# Mycobacterium marinum MMAR_5234 (Conserved protein)

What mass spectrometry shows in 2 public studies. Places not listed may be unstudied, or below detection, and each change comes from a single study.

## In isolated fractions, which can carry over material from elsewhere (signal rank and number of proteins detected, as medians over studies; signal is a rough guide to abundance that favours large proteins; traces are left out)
- cultured cells, cell surface: rank 260 of 1500 (1 study)
- cultured cells, culture medium: rank 500 of 1800 (1 study)

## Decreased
- surface-associated protein fraction (Genapol X-080 extract) of Mycobacterium marinum cultures; pecA deletion vs wild type: 1.8-fold (n=3)
- surface-associated protein fraction (Genapol X-080 extract) of Mycobacterium marinum cultures; pecA/pecB/pecC triple frameshift mutant vs wild type: 2-fold (n=3)